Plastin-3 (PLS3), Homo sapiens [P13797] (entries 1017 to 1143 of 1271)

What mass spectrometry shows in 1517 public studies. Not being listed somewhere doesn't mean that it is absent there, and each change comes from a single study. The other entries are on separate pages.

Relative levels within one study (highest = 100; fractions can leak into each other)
* Hs 766T cells 100, AsPC-1 cells 89, PL45 cells 22, MIA PaCa-2 cells 2
* Caco-2 cells membranes 100, PNT2 cells membranes 15
* fractions of trophectoderm stem cells: extracellular vesicles 100, whole 72, nanovesicles 5
* stromal vascular fraction 100, white adipose tissue 67, adipocytes 40
* HEK293T cells 100, RPE1 cells 94, HCT116 cells 25, U2OS cells 25
* SNU-182 cells 100, SNU-387 cells 87, PLC/PRF/5 cells 49, HuH-1 cells 32, down to HLF cells 12
* NCI-H1975 cells 100, NCI-H2030 cells 92, LPS141 cells 42, A431 cells 37, down to Jurkat cells 1
* SW1990 cells 100, AsPC-1 cells 74, PANC-1 cells 38, Panc 10.05 cells 37, down to MIA PaCa-2 cells 10
* A549 cells 100, HEK293 cells 94, GAMG cells 73, MCF7 cells 43, down to K562 cells 1
* SNU-182 cells 100, SNU-387 cells 86, PLC/PRF/5 cells 50, HuH-1 cells 32, down to HLF cells 12
* NCI-H23 cells culture medium 100, NCI-H1975 cells culture medium 73, NCI-H1437 cells culture medium 48
* NLF cells 100, NBL-S cells 32, SH-SY5Y cells 31
* GIN31 cells 100, astrocytes 60, GIN8 cells 53, GIN28 cells 34
* GIN31 cells membranes 100, GIN8 cells membranes 61, astrocytes membranes 51, GIN28 cells membranes 47
* pancreatic stellate cells 100, PANC-1 and stellate cell co-culture 38, PANC-1 cells 24
* pancreatic stellate cells 100, PANC-1 and stellate cell co-culture 38, PANC-1 cells 23
* SK-OV-3 cells 100, ES-2 cells 94, IGROV1 cells 92, JHOC-5 cells 85, down to NIH:OVCAR-3 cells 27
* fractions of MDA-MB-231 cells: motile vesicles 100, large extracellular vesicles 78, blebbisomes 55, small extracellular vesicles 15

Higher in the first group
* PeS-9 (4 µM, 48 h) vs DMSO vehicle, in human 22Rv1 prostate cancer cells: 1.7-fold (n=3)
* doxycycline-induced EWSR1-FLI1 knockdown vs untreated, in human A673 Ewing sarcoma cells with doxycycline-inducible EWSR1-FLI1 shRNA: 1.9-fold (n=3)
* about 31-33 weeks vs about 20 weeks of gestation, in albumin-depleted amniotic fluid from pregnant women: 1.4-fold (n=7)
* SARS-CoV-2 infection (24 h) vs mock, in human Calu-3 cells: 1.3-fold (n=3)
* primary colorectal cancer tumour vs normal colon tissue, in formalin-fixed paraffin-embedded tissue from colorectal cancer patients: 2.3-fold (n=16)
* interferon gamma (600 ng/ml, 48 h) vs DMSO vehicle control, in colorectal cancer patient-derived organoid cells expanded in culture: 1.6-fold (n=3)
* colorectal cancer vs adenoma, in colorectal carcinoma tissue vs colorectal adenoma tissue: 1.7-fold (n=30)
* colorectal adenocarcinoma vs matched benign colonic mucosa, in colorectal adenocarcinoma tissue of colorectal cancer patients vs colonic mucosa of colorectal cancer patients: 1.6-fold (n=15)
* 3D bioreactor vs 2D plate culture, exomeres, in conditioned medium of human DiFi colorectal cancer cells: 2.9-fold (n=3)
* DAP5 shRNA knockdown vs non-targeting shRNA, in human H9 embryonic stem cells grown on Matrigel after passage on mouse feeder fibroblasts: 1.6-fold (n=4)
* doxycycline-induced EWSR1-FLI1 knockdown vs untreated, in human EW-22 Ewing sarcoma cells with doxycycline-inducible EWSR1-FLI1 shRNA: 1.9-fold (n=3)
* neoplastic parenchyma vs histologically healthy acinar parenchyma, in microdissected parenchymal regions of pancreas from pancreatic ductal adenocarcinoma patients: 1.8-fold (n=9)
* YRDC knockdown vs control knockdown, both in high threonine medium, in human GSC456 glioblastoma stem cells: 1.7-fold (n=4)
* NUP58 hypomorphic mutant clones vs empty vector control, both early passage, in human HAP1 cells: 1.3-fold (n=3)
* BRG1 knockout after 8 months vs early time point, in human HCT116 colorectal cancer cells: 1.4-fold (n=2)
* ATP5F1B knockout vs wild type, in human HEK293 cells: 1.8-fold (n=3)
* TSPAN2 overexpression vs CD63 overexpression, in extracellular vesicles from human HEK-293T cells: 1.7-fold (n=3)
* day 12 of hepatogenic differentiation vs day 0 undifferentiated, in human induced pluripotent stem cells undergoing hepatogenic differentiation: 2.6-fold (n=4)
* day 12 of HC3X differentiation vs day 0 undifferentiated, in human induced pluripotent stem cells undergoing hepatogenic differentiation: 2.5-fold (n=4)
* HNF4A SUMO consensus motif mutant (K365R, D367A) vs wild type, at day 9, in hepatic progenitor cells (day 9 of differentiation) derived from human embryonic stem cells: 1.6-fold (n=4)
* PSTK knockout vs wild type, in human HT-1080 cells: 1.8-fold (n=5)
* PSTK knockout vs wild type, both treated with BSO, in human HT-1080 cells: 2.1-fold (n=5)
* induced hepatocytes vs iPSCs, both control, in induced hepatocytes differentiated from human iPSCs in culture vs human induced pluripotent stem cells: 2.5-fold (n=5)
* pro-fibrotic conditions (no bFGF, higher seeding density) vs control (bFGF), in decellularized extracellular matrix deposited by iPSC-derived cardiac fibroblasts: 1.9-fold (n=3)
* iPSC-derived endothelial cells (day 21) vs undifferentiated iPSCs, in human iPSC-derived endothelial cells vs human induced pluripotent stem cells: 2.3-fold (n=3)
* day 17 of differentiation vs day 0, in human induced pluripotent stem cells differentiated into keratinocytes in culture: 3-fold (n=5)
* H1N1 (MOI 5, 5 days) vs mock infection, in human iPSC-derived (KOLF2.1J) neurons differentiated for 21 days: 1.6-fold (n=3)
* day 17 of differentiation vs day 0 iPSCs, in human Ff-I01 iPSCs differentiated into hepatocyte-like cells in 2D culture: 1.6-fold (n=2)
* day 21 of differentiation vs day 0 iPSCs, in human Ff-I01 iPSCs differentiated into hepatocyte-like cells in 2D culture: 4.6-fold (n=3)
* chromophobe renal cell carcinoma tumour vs adjacent healthy kidney tissue, in adjacent non-tumour kidney tissue from patients with chromophobe renal cell carcinoma: 1.7-fold (n=10)
* day 34 vs day 22 of differentiation, in kidney organoids differentiated from human induced pluripotent stem cells: 6.6-fold (n=3)
* TGF-β1 (10 days) vs untreated, in human MCF10A cells: 1.4-fold (n=2)
* palbociclib (7 days) vs DMSO, in serum-free culture medium of human MDA-MB-231 breast cancer cells: 1.5-fold (n=3)
* radioresistant vs parental (radiosensitive), in human MDA-MB-231 triple-negative breast cancer cells: 1.8-fold (n=3)
* doxycycline-induced EWSR1-FLI1 knockdown vs untreated, in human MHH-ES-1 Ewing sarcoma cells with doxycycline-inducible EWSR1-FLI1 shRNA: 1.6-fold (n=3)
* RMC-7977 (168 h) vs DMSO, in human PANC-1 pancreatic cancer cells: 1.6-fold (n=3)
* pancreatic ductal adenocarcinoma vs normal, in formalin-fixed paraffin-embedded pancreas tissue from people: 3.1-fold (n=9)
* day 59 duct-like organoids vs day 13 pancreatic progenitors, in pancreatic cells differentiated in vitro from human embryonic stem cell line HUES8: 1.3-fold (n=3)
* PC3 prostate cancer cells vs benign RWPE-1 cells, both in MEM, in human PC3 prostate cancer cells vs human RWPE-1 benign prostate epithelial cells: 1.7-fold (n=3)
* cisplatin-induced drug-resistant cells vs parental, in single human PC3 prostate cancer cells: 1.9-fold (n=72)
* doxycycline-induced EWSR1-FLI1 knockdown vs untreated, in human RD-ES Ewing sarcoma cells with doxycycline-inducible EWSR1-FLI1 shRNA: 1.9-fold (n=3)
* differentiation for 10 days vs undifferentiated, wild type, in human SH-SY5Y neuroblastoma cells: 2.4-fold (n=3)
* MZ1-resistant vs parental, in human SUM159 breast cancer cells: 1.5-fold (n=4)
* SW620 vs SW480 cells, in human SW620 colorectal adenocarcinoma cells vs human SW480 colorectal adenocarcinoma cells: 1.8-fold (n=3)
* BAP1 overexpression vs control, after syncytiotrophoblast differentiation, in syncytiotrophoblasts differentiated in culture from human trophoblast stem cells: 1.6-fold (n=3)
* 40 nM bis-HTE-dd-cGAMP for 18 h vs untreated, in human THP-1 monocytic cells: 2.5-fold (n=4)
* squamous cell carcinoma vs basal cell carcinoma, in tumour interstitial fluid from human skin tumour biopsies: 2.1-fold (n=7)
* H2O2 (5 min) vs untreated, in chromatin fraction of human U2OS cells: 1.7-fold (n=4)
* H2O2 (20 min) vs untreated, in chromatin fraction of human U2OS cells: 3-fold (n=4)
* H2O2 (60 min) vs untreated, in chromatin fraction of human U2OS cells: 3.8-fold (n=4)
* etoposide-resistant WERI-ETOR vs parental WERI-RB1, in human WERI-RB1 retinoblastoma cells: 1.6-fold (n=5)

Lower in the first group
* 22Rv1 prostate cancer cells vs benign RWPE-1 cells, both in MEM, in human 22Rv1 prostate cancer cells vs human RWPE-1 benign prostate epithelial cells: 2.3-fold (n=3)
* dBET6-resistant vs parental, in human A1847 ovarian cancer cells: 2.2-fold (n=4)
* thalidomide-degrader-resistant vs parental, in human A1847 ovarian cancer cells: 1.9-fold (n=4)
* HIV-1 and SARS-CoV-2 co-infection vs mock, in primary human brain astrocytes cultured from healthy cortical tissue: 1.3-fold (n=3)
* 24 h after induction vs uninduced, both DMSO vehicle, in chromatin fraction of human BLaER1 cells: 1.6-fold (n=3)
* ML-792 (SUMOi) vs DMSO, 24 h after induction, in chromatin fraction of human BLaER1 cells: 1.8-fold (n=3)
* adipogenic differentiation (14 days) vs undifferentiated, in human bone marrow-derived mesenchymal stromal cells expanded in culture: 2.8-fold (n=5)
* ERRα shRNA knockdown vs control shRNA, in human Caki-1 clear cell renal carcinoma cells: 1.7-fold (n=3)
* complicated lesion vs atheromatous plaque, in human carotid artery tissue: 9-fold (n=5)
* day 25 vs day 0 of differentiation, in human cerebral organoids derived from stem cells: 1.7-fold (n=4)
* day 43 vs day 0 of differentiation, in human cerebral organoids derived from stem cells: 1.9-fold (n=4)
* day 70 vs day 0 of differentiation, in human cerebral organoids derived from stem cells: 2-fold (n=4)
* day 120 vs day 0 of differentiation, in human cerebral organoids derived from stem cells: 1.9-fold (n=4)
* cortical organoids (IDMA medium) vs undifferentiated iPSCs, in 10-week cortical organoids differentiated from human induced pluripotent stem cells vs human induced pluripotent stem cells (UCLiOO017-A-1 line): 17-fold (n=3)
* cortical organoids (BrainPhys medium) vs undifferentiated iPSCs, in 10-week cortical organoids differentiated from human induced pluripotent stem cells vs human induced pluripotent stem cells (UCLiOO017-A-1 line): 19-fold (n=3)
* CHIP knockout vs wild type, both with DMSO, in human cultured cell line: 1.8-fold (n=3)
* CHIP knockout vs wild type, both treated with 17-AAG, in human cultured cell line: 1.8-fold (n=3)
* 14 days of differentiation (PBS) vs undifferentiated, in human neural stem cells differentiated in culture for 14 days vs human neural stem cells in culture: 3.9-fold (n=3)
* 60 days of differentiation vs undifferentiated stem cells, in human neocortex-derived neuroepithelial stem cell cultures: 1.8-fold (n=3)
* 120 days of differentiation vs undifferentiated stem cells, in human neocortex-derived neuroepithelial stem cell cultures: 2.1-fold (n=2)
* rosiglitazone vs solvent control, in adipocytes differentiated in culture from stromal vascular fraction cells of human subcutaneous adipose tissue: 3.1-fold (n=7)
* embryoid body differentiation vs undifferentiated stem cells, in embryoid bodies differentiated from human H9 embryonic stem cells vs human H9 embryonic stem cells: 1.4-fold (n=3)
* Barrett's esophagus vs normal esophagus, in esophageal biopsies from humans: 3.6-fold (n=5)
* invasive carcinoma vs FOXJ1-negative epithelium, in laser-microdissected epithelial cells from human fallopian tube lesions and high-grade serous carcinoma: 1.6-fold (n=6)
* L444P GCase overexpression vs empty vector, in human Flp-In T-REx HEK293 cells inducibly expressing V5-FLAG-tagged GCase or empty vector: 1.3-fold (n=2)
* chronic heat stress 39 °C for 4 days vs 37 °C, wild type, in human HEK293T cells: 1.6-fold (n=3)
* TIMMDC1 knockout vs wild type, in human HEK293T cells: 1.5-fold (n=3)
* HCMV infection (72 h) vs mock, in wild-type cells, in human HFF-1 foreskin fibroblasts: 1.7-fold (n=4)
* HCMV infection (72 h) vs mock, in ZAP knockout cells, in human HFF-1 foreskin fibroblasts: 1.6-fold (n=4)
* MERS-CoV infection (24 h) vs mock, in human Huh7 hepatoma cells: 1.3-fold (n=3)
* Ngn2-induced neurons (18 days) vs hiPSCs, in human hiPSC-derived Ngn2-induced neurons vs human hiPSCs: 12-fold (n=2)
* day 2 vs day 0 of neuronal differentiation, in H9 human embryonic stem cells differentiating into induced neurons by NGN2 induction: 1.9-fold (n=2)
* day 4 vs day 0 of neuronal differentiation, in H9 human embryonic stem cells differentiating into induced neurons by NGN2 induction: 2.4-fold (n=2)
* day 6 vs day 0 of neuronal differentiation, in H9 human embryonic stem cells differentiating into induced neurons by NGN2 induction: 3-fold (n=2)
* day 8 vs day 0 of neuronal differentiation, in H9 human embryonic stem cells differentiating into induced neurons by NGN2 induction: 3-fold (n=2); this study has 2 more such comparisons
* 9 days of differentiation vs undifferentiated iPSCs, in human iPSC-derived NGN2-induced glial-free excitatory neurons (igNeurons) differentiated from iPSCs: 35-fold (n=3)
* day 40 neurons vs undifferentiated iPSCs, in human iPSC-derived NGN2-induced glial-free excitatory neurons (igNeurons) differentiated from iPSCs: 71-fold (n=3)
* day 7 of neuronal induction vs undifferentiated iPSCs, in human iPSC-derived cells carrying doxycycline-inducible NGN2, cultured feeder-free: 1.8-fold (n=3)
* day 14 of neuronal induction vs undifferentiated iPSCs, in human iPSC-derived cells carrying doxycycline-inducible NGN2, cultured feeder-free: 2.4-fold (n=3)
* iPSC 201B7 vs parental dermal fibroblasts, in human induced pluripotent stem cells 201B7 vs human dermal fibroblasts HDF1388 in culture: 2.6-fold (n=3)
* aneurysm tissue without thrombus vs control aorta, in infrarenal abdominal aorta tissue from human adults: 5-fold (n=5)
* IFNγ plus LPS vs IL-4 (48 h), in macrophages differentiated from human induced pluripotent stem cells: 1.8-fold (n=3)
* day 3 of neuronal differentiation vs undifferentiated iPSCs, in human KOLF2.1J iPSCs differentiated into neurons in culture: 3.5-fold (n=5)
* day 7 of neuronal differentiation vs undifferentiated iPSCs, in human KOLF2.1J iPSCs differentiated into neurons in culture: 11-fold (n=5)
* day 10 of neuronal differentiation vs undifferentiated iPSCs, in human KOLF2.1J iPSCs differentiated into neurons in culture: 12-fold (n=5)
* day 14 of neuronal differentiation vs undifferentiated iPSCs, in human KOLF2.1J iPSCs differentiated into neurons in culture: 19-fold (n=5); this study has 2 more such comparisons
* day 3 vs day 0 of doxycycline-induced NGN3 differentiation, in human NGN3-inducible iPSC-derived neurons (NGN3m line) differentiated in culture: 3.2-fold (n=3)
* day 5 vs day 0 of doxycycline-induced NGN3 differentiation, in human NGN3-inducible iPSC-derived neurons (NGN3m line) differentiated in culture: 8.9-fold (n=3)
* day 5 vs day 3 of doxycycline-induced NGN3 differentiation, in human NGN3-inducible iPSC-derived neurons (NGN3m line) differentiated in culture: 2.8-fold (n=3)
* day 4 of differentiation vs day 0 iPSCs, in human Ff-I01 iPSCs differentiated into hepatocyte-like cells in 2D culture: 1.8-fold (n=2)
* day 7 of differentiation vs day 0 iPSCs, in human Ff-I01 iPSCs differentiated into hepatocyte-like cells in 2D culture: 3.7-fold (n=3)
* day 9 of differentiation vs day 0 iPSCs, in human Ff-I01 iPSCs differentiated into hepatocyte-like cells in 2D culture: 3.6-fold (n=3)
* day 11 of differentiation vs day 0 iPSCs, in human Ff-I01 iPSCs differentiated into hepatocyte-like cells in 2D culture: 3.4-fold (n=3)
* day 13 of differentiation vs day 0 iPSCs, in human Ff-I01 iPSCs differentiated into hepatocyte-like cells in 2D culture: 2.2-fold (n=3)
* chronic BRAF-inhibitor resistant vs parental, both DMSO-treated, in human K029A melanoma cells: 1.6-fold (n=3)
* 50 µM forskolin (24 h) vs ethanol solvent control, in human KGN granulosa tumor cells: 1.5-fold (n=3)
* differentiation day 4 (96 h) vs proliferating myoblasts (day -1), in immortalized human KM155C25 skeletal muscle satellite cells: 1.3-fold (n=3)
* LNCaP prostate cancer cells vs benign RWPE-1 cells, both in MEM, in human LNCaP prostate cancer cells vs human RWPE-1 benign prostate epithelial cells: 4.6-fold (n=3)